**LAMTOR3 (Ragulator complex protein LAMTOR3) in Equus caballus**

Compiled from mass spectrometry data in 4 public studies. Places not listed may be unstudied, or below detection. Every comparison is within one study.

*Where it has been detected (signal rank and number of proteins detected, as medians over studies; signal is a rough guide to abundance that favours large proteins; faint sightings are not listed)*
- deep digital flexor tendon | #150 of 3900 (1 study)
- superficial digital flexor tendon | #170 of 4600 (1 study)
- common digital extensor tendon | #160 of 3800 (1 study)
- left ventricle | #920 of 3600 (2 studies, 650 to 1200)
- right atrium | #960 of 3900 (2 studies, 390 to 1500)
- left atrium | #970 of 3800 (2 studies, 530 to 1400)
- right ventricle | #1500 of 4600 (1 study)
- myofibroblasts | #1600 of 3200 (1 study)